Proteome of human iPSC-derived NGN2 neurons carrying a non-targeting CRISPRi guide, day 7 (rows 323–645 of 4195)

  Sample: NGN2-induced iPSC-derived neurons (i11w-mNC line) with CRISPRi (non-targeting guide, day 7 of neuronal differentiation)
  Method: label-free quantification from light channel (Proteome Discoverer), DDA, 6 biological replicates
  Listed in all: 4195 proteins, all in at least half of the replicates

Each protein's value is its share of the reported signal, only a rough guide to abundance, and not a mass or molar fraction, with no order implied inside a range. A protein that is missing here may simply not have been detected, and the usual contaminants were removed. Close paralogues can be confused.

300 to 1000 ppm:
gene,protein
ACTR2,Actin-related protein 2
ADAR,Double-stranded RNA-specific adenosine deaminase
ADD1,Alpha-adducin
AKR1A1,Aldo-keto reductase family 1 member A1
ALDH7A1,Alpha-aminoadipic semialdehyde dehydrogenase
ALYREF,THO complex subunit 4
ANP32A,Acidic leucine-rich nuclear phosphoprotein 32 family member A
AP2A2,AP-2 complex subunit alpha-2
AP2B1,AP-2 complex subunit beta
AP2M1,AP-2 complex subunit mu
API5,Apoptosis inhibitor 5
APMAP,Adipocyte plasma membrane-associated protein
ARF3,ADP-ribosylation factor 3
ARF4,ADP-ribosylation factor 4
ARGLU1,Arginine and glutamate-rich protein 1
ARHGDIA,Rho GDP-dissociation inhibitor 1
ARID1A,AT-rich interactive domain-containing protein 1A
ARPC1A,Actin-related protein 2/3 complex subunit 1A
ARPC2,Actin-related protein 2/3 complex subunit 2
ARPC4,Actin-related protein 2/3 complex subunit 4
ATIC,Bifunctional purine biosynthesis protein ATIC
ATP1A1,Sodium/potassium-transporting ATPase subunit alpha-1
ATP1B1,Sodium/potassium-transporting ATPase subunit beta-1
ATP5PB,"ATP synthase peripheral stalk subunit b, mitochondrial"
ATP6V1C1,V-type proton ATPase subunit C 1
BASP1,Brain acid soluble protein 1
BCLAF1,Bcl-2-associated transcription factor 1
BZW1,eIF5-mimic protein 2
C1QBP,"Complement component 1 Q subcomponent-binding protein, mitochondrial"
CACYBP,Calcyclin-binding protein
CADPS,Calcium-dependent secretion activator 1
CAMKV,CaM kinase-like vesicle-associated protein
CAPZA1,F-actin-capping protein subunit alpha-1
CASK,Peripheral plasma membrane protein CASK
CBR1,Carbonyl reductase [NADPH] 1
CBX5,Chromobox protein homolog 5
CKAP5,Cytoskeleton-associated protein 5
CLASP1,CLIP-associating protein 1
CLASP2,CLIP-associating protein 2
CLIC1,Chloride intracellular channel protein 1
CNDP2,Cytosolic non-specific dipeptidase
CNN3,Calponin-3
COPB1,Coatomer subunit beta
COPB2,Coatomer subunit beta'
COPS7B,COP9 signalosome complex subunit 7b
COTL1,Coactosin-like protein
CSDE1,Cold shock domain-containing protein E1
CSNK2A1,Casein kinase II subunit alpha
CTTN,Src substrate cortactin
CYB5R3,NADH-cytochrome b5 reductase 3
CYCS,Cytochrome c
DARS1,"Aspartate--tRNA ligase, cytoplasmic"
DCLK1,Serine/threonine-protein kinase DCLK1
DDAH2,Putative hydrolase DDAH2
DDB1,DNA damage-binding protein 1
DDOST,Dolichyl-diphosphooligosaccharide--protein glycosyltransferase 48 kDa subunit
DDX39B,Spliceosome RNA helicase DDX39B
DDX6,Probable ATP-dependent RNA helicase DDX6
DEK,Protein DEK
DLAT,"Dihydrolipoyllysine-residue acetyltransferase component of pyruvate dehydrogenase complex, mitochondrial"
DLD,"Dihydrolipoyl dehydrogenase, mitochondrial"
DLST,"Dihydrolipoyllysine-residue succinyltransferase component of 2-oxoglutarate dehydrogenase complex, mitochondrial"
DNAJA1,DnaJ homolog subfamily A member 1
DSTN,Destrin
DYNC1LI2,Cytoplasmic dynein 1 light intermediate chain 2
ECHS1,"Enoyl-CoA hydratase, mitochondrial"
EFTUD2,116 kDa U5 small nuclear ribonucleoprotein component
EIF2S3,Eukaryotic translation initiation factor 2 subunit 3
EIF3B,Eukaryotic translation initiation factor 3 subunit B
EIF3L,Eukaryotic translation initiation factor 3 subunit L
EIF4G1,Eukaryotic translation initiation factor 4 gamma 1
EIF4G2,Eukaryotic translation initiation factor 4 gamma 2
EIF5A,Eukaryotic translation initiation factor 5A-1
ELAVL3,ELAV-like protein 3
EPB41,Protein 4.1
ESD,S-formylglutathione hydrolase
EWSR1,RNA-binding protein EWS
FARSB,Phenylalanine--tRNA ligase beta subunit
FBL,rRNA 2'-O-methyltransferase fibrillarin
FH,"Fumarate hydratase, mitochondrial"
FKBP3,Peptidyl-prolyl cis-trans isomerase FKBP3
FLOT2,Flotillin-2
G3BP2,Ras GTPase-activating protein-binding protein 2
G6PD,Glucose-6-phosphate 1-dehydrogenase
GAA,Lysosomal alpha-glucosidase
GART,Trifunctional purine biosynthetic protein adenosine-3
GCN1,Stalled ribosome sensor GCN1
GDAP1L1,Ganglioside-induced differentiation-associated protein 1-like 1
GLO1,Lactoylglutathione lyase
GLUD1,"Glutamate dehydrogenase 1, mitochondrial"
GMPS,GMP synthase [glutamine-hydrolyzing]
GNAI2,Guanine nucleotide-binding protein G(i) subunit alpha-2
GNAO1,Guanine nucleotide-binding protein G(o) subunit alpha
GNS,N-acetylglucosamine-6-sulfatase
GOLIM4,Golgi integral membrane protein 4
GOT1,"Aspartate aminotransferase, cytoplasmic"
GPC2,Glypican-2
GTF2I,General transcription factor II-I
H1-10,Histone H1.10
H1-2,Histone H1.2
H1-4,Histone H1.4
H2AC21,Histone H2A type 2-B
HACD3,Very-long-chain (3R)-3-hydroxyacyl-CoA dehydratase 3
HADHA,"Trifunctional enzyme subunit alpha, mitochondrial"
HADHB,"Trifunctional enzyme subunit beta, mitochondrial"
HMGA1,High mobility group protein HMG-I/HMG-Y
HMGB3,High mobility group protein B3
HNRNPAB,Heterogeneous nuclear ribonucleoprotein A/B
HNRNPF,Heterogeneous nuclear ribonucleoprotein F
HNRNPH2,Heterogeneous nuclear ribonucleoprotein H2
HNRNPUL1,Heterogeneous nuclear ribonucleoprotein U-like protein 1
HP1BP3,Heterochromatin protein 1-binding protein 3
HSD17B10,3-hydroxyacyl-CoA dehydrogenase type-2
HSPA12A,Heat shock 70 kDa protein 12A
IARS1,"Isoleucine--tRNA ligase, cytoplasmic"
IGF2BP2,Insulin-like growth factor 2 mRNA-binding protein 2
IGF2BP3,Insulin-like growth factor 2 mRNA-binding protein 3
IMMT,MICOS complex subunit MIC60
IPO5,Importin-5
IWS1,Protein IWS1 homolog
KIDINS220,Kinase D-interacting substrate of 220 kDa
KIF5B,Kinesin-1 heavy chain
KTN1,Kinectin
L1CAM,Neural cell adhesion molecule L1
LARS1,"Leucine--tRNA ligase, cytoplasmic"
LOC111141440,Synaptosomal-associated protein 25
LONP1,"Lon protease homolog, mitochondrial"
LRRC47,Leucine-rich repeat-containing protein 47
LRRC59,Leucine-rich repeat-containing protein 59
LTA4H,Leukotriene A-4 hydrolase
MACROH2A2,Core histone macro-H2A.2
MAGEA4,Melanoma-associated antigen 4
MAP1A,Microtubule-associated protein 1A
MAP1LC3B,Microtubule-associated protein 1 light chain 3 beta
MARS1,"Methionine--tRNA ligase, cytoplasmic"
ME2,"NAD-dependent malic enzyme, mitochondrial"
MSN,Moesin
MT-CO2,Cytochrome c oxidase subunit 2
MTCH2,Mitochondrial carrier homolog 2
MTHFD1,"C-1-tetrahydrofolate synthase, cytoplasmic"
MYL12B,Myosin regulatory light chain 12B
MYO18A,Unconventional myosin-XVIIIa
MYO5A,Unconventional myosin-Va
MYO6,Unconventional myosin-VI
NAP1L1,Nucleosome assembly protein 1-like 1
NAPA,Alpha-soluble NSF attachment protein
NARS1,"Asparagine--tRNA ligase, cytoplasmic"
NDUFS1,"NADH-ubiquinone oxidoreductase 75 kDa subunit, mitochondrial"
NIPSNAP1,Protein NipSnap homolog 1
NME2,Nucleoside diphosphate kinase B
NNT,"NAD(P) transhydrogenase, mitochondrial"
NOP58,Nucleolar protein 58
NUP93,Nuclear pore complex protein Nup93
NUTF2,Nuclear transport factor 2
OGDH,2-oxoglutarate dehydrogenase complex component E1
OPA1,"Dynamin-like GTPase OPA1, mitochondrial"
OTUB1,Ubiquitin thioesterase OTUB1
PAICS,Bifunctional phosphoribosylaminoimidazole carboxylase/phosphoribosylaminoimidazole succinocarboxamide synthetase
PAK2,Serine/threonine-protein kinase PAK 2
PCBP2,Poly(rC)-binding protein 2
PCBP4,Poly(rC)-binding protein 4
PDCD6IP,Programmed cell death 6-interacting protein
PDHA1,"Pyruvate dehydrogenase E1 component subunit alpha, somatic form, mitochondrial"
PDHB,"Pyruvate dehydrogenase E1 component subunit beta, mitochondrial"
PEBP1,Phosphatidylethanolamine-binding protein 1
PFN2,Profilin-2
PGM2L1,"Glucose 1,6-bisphosphate synthase"
POR,NADPH--cytochrome P450 reductase
PPA1,Inorganic pyrophosphatase
PRDX3,"Thioredoxin-dependent peroxide reductase, mitochondrial"
PRKCSH,Glucosidase 2 subunit beta
PRMT1,Protein arginine N-methyltransferase 1
PRPF19,Pre-mRNA-processing factor 19
PSIP1,PC4 and SFRS1-interacting protein
PSMA1,Proteasome subunit alpha type-1
PSMA3,Proteasome subunit alpha type-3
PSMA5,Proteasome subunit alpha type-5
PSMA7,Proteasome subunit alpha type-7
PSMB1,Proteasome subunit beta type-1
PSMB5,Proteasome subunit beta type-5
PSMC1,26S proteasome regulatory subunit 4
PSMC2,26S proteasome regulatory subunit 7
PSMC3,26S proteasome regulatory subunit 6A
PSMC4,26S proteasome regulatory subunit 6B
PSMC5,26S proteasome regulatory subunit 8
PSMC6,26S proteasome regulatory subunit 10B
PSMD12,26S proteasome non-ATPase regulatory subunit 12
PSMD13,26S proteasome non-ATPase regulatory subunit 13
PSMD6,26S proteasome non-ATPase regulatory subunit 6
PTBP1,Polypyrimidine tract-binding protein 1
PTCD3,Small ribosomal subunit protein mS39
PTGES3,Prostaglandin E synthase 3
PUF60,Poly(U)-binding-splicing factor PUF60
QARS1,Glutamine--tRNA ligase
RAB10,Ras-related protein Rab-10
RAB14,Ras-related protein Rab-14
RAP1GDS1,Rap1 GTPase-GDP dissociation stimulator 1
RARS1,"Arginine--tRNA ligase, cytoplasmic"
RBM14,RNA-binding protein 14
RBMX,"RNA-binding motif protein, X chromosome"
RCC2,Protein RCC2
RDX,Radixin
RNH1,Ribonuclease inhibitor
RPL10,Large ribosomal subunit protein uL16
RPL11,Large ribosomal subunit protein uL5
RPL12,Large ribosomal subunit protein uL11
RPL13,Large ribosomal subunit protein eL13
RPL13A,Large ribosomal subunit protein uL13
RPL14,Large ribosomal subunit protein eL14
RPL17,Large ribosomal subunit protein uL22
RPL18A,Large ribosomal subunit protein eL20
RPL19,Large ribosomal subunit protein eL19
RPL21,Large ribosomal subunit protein eL21
RPL22,Large ribosomal subunit protein eL22
RPL23,Large ribosomal subunit protein uL14
RPL23A,Large ribosomal subunit protein uL23
RPL24,Large ribosomal subunit protein eL24
RPL27,Large ribosomal subunit protein eL27
RPL27A,Large ribosomal subunit protein uL15
RPL28,Large ribosomal subunit protein eL28
RPL30,Large ribosomal subunit protein eL30
RPL31,Large ribosomal subunit protein eL31
RPL32,Large ribosomal subunit protein eL32
RPL35A,Large ribosomal subunit protein eL33
RPL36,Large ribosomal subunit protein eL36
RPL9,Large ribosomal subunit protein uL6
RPN2,Dolichyl-diphosphooligosaccharide--protein glycosyltransferase subunit 2
RPS10,Small ribosomal subunit protein eS10
RPS13,Small ribosomal subunit protein uS15
RPS14,Small ribosomal subunit protein uS11
RPS19,Small ribosomal subunit protein eS19
RPS20,Small ribosomal subunit protein uS10
RPS23,Small ribosomal subunit protein uS12
RPS5,Small ribosomal subunit protein uS7
RPS6,Small ribosomal subunit protein eS6
RPS7,Small ribosomal subunit protein eS7
RTCA,RNA 3'-terminal phosphate cyclase
RTN1,Reticulon-1
RUVBL1,RuvB-like 1
RUVBL2,RuvB-like 2
SAE1,SUMO-activating enzyme subunit 1
SAFB2,Scaffold attachment factor B2
SAMM50,Sorting and assembly machinery component 50 homolog
SCRN1,Secernin-1
SDHA,"Succinate dehydrogenase [ubiquinone] flavoprotein subunit, mitochondrial"
SEC22B,Vesicle-trafficking protein SEC22b
SEC31A,Protein transport protein Sec31A
SEPTIN11,Septin-11
SEPTIN7,Septin-7
SEPTIN9,Septin-9
SERBP1,SERPINE1 mRNA-binding protein 1
SF3A1,Splicing factor 3A subunit 1
SF3B2,Splicing factor 3B subunit 2
SFXN1,Sideroflexin-1
SLC25A11,Mitochondrial 2-oxoglutarate/malate carrier protein
SLC25A24,Mitochondrial adenyl nucleotide antiporter SLC25A24
SLC25A4,ADP/ATP translocase 1
SLC25A5,ADP/ATP translocase 2
SLC3A2,Amino acid transporter heavy chain SLC3A2
SMARCA4,SWI/SNF-related matrix-associated actin-dependent regulator of chromatin subfamily A member 4
SMARCA5,SWI/SNF-related matrix-associated actin-dependent regulator of chromatin subfamily A member 5
SMC1A,Structural maintenance of chromosomes protein 1A
SNCG,Gamma-synuclein
SND1,Staphylococcal nuclease domain-containing protein 1
SNRPB,Small nuclear ribonucleoprotein-associated proteins B and B'
SNRPD1,Small nuclear ribonucleoprotein Sm D1
SNRPD2,Small nuclear ribonucleoprotein Sm D2
SNRPD3,Small nuclear ribonucleoprotein Sm D3
SOD1,Superoxide dismutase [Cu-Zn]
SRP14,Signal recognition particle 14 kDa protein
SRP68,Signal recognition particle subunit SRP68
SRP9,Signal recognition particle 9 kDa protein
SRRT,Serrate RNA effector molecule homolog
SRSF2,Serine/arginine-rich splicing factor 2
SRSF3,Serine/arginine-rich splicing factor 3
SRSF7,Serine/arginine-rich splicing factor 7
SSRP1,FACT complex subunit SSRP1
ST13,Hsc70-interacting protein
STMN1,Stathmin
STRAP,Serine-threonine kinase receptor-associated protein
STX1B,Syntaxin-1B
SUB1,Activated RNA polymerase II transcriptional coactivator p15
SUCLA2,"Succinate--CoA ligase [ADP-forming] subunit beta, mitochondrial"
SUPT16H,FACT complex subunit SPT16
SUSD2,Sushi domain-containing protein 2
SYNCRIP,Heterogeneous nuclear ribonucleoprotein Q
TARDBP,TAR DNA-binding protein 43
TOMM70,Mitochondrial import receptor subunit TOM70
TOP1,DNA topoisomerase 1
TPP2,Tripeptidyl-peptidase 2
TPR,Nucleoprotein TPR
TRAP1,"Heat shock protein 75 kDa, mitochondrial"
U2AF1,Splicing factor U2AF 35 kDa subunit
U2AF2,Splicing factor U2AF 65 kDa subunit
UBA2,SUMO-activating enzyme subunit 2
UBE2N,Ubiquitin-conjugating enzyme E2 N
UGGT1,UDP-glucose:glycoprotein glucosyltransferase 1
UQCRC1,"Cytochrome b-c1 complex subunit 1, mitochondrial"
UQCRC2,"Cytochrome b-c1 complex subunit 2, mitochondrial"
USP14,Ubiquitin carboxyl-terminal hydrolase 14
USP5,Ubiquitin carboxyl-terminal hydrolase 5
USP7,Ubiquitin carboxyl-terminal hydrolase 7
VAT1,Synaptic vesicle membrane protein VAT-1 homolog
VDAC3,Non-selective voltage-gated ion channel VDAC3
VIM,Vimentin
VPS35,Vacuolar protein sorting-associated protein 35
WARS1,"Tryptophan--tRNA ligase, cytoplasmic"
YARS1,"Tyrosine--tRNA ligase, cytoplasmic"
YBX1,Y-box-binding protein 1
YWHAB,14-3-3 protein beta/alpha

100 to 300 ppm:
symbol,name
ACTN1,Alpha-actinin-1
AP3D1,AP-3 complex subunit delta-1
BUB3,Mitotic checkpoint protein BUB3
ETF1,Eukaryotic peptide chain release factor subunit 1
GRWD1,Glutamate-rich WD repeat-containing protein 1
HMGCS1,"Hydroxymethylglutaryl-CoA synthase, cytoplasmic"
IPO7,Importin-7
LRRC40,Leucine-rich repeat-containing protein 40
PCCA,"Propionyl-CoA carboxylase alpha chain, mitochondrial"
PFAS,Phosphoribosylformylglycinamidine synthase
RBM39,RNA-binding protein 39
SBDS,Ribosome maturation protein SBDS
SSBP1,"Single-stranded DNA-binding protein, mitochondrial"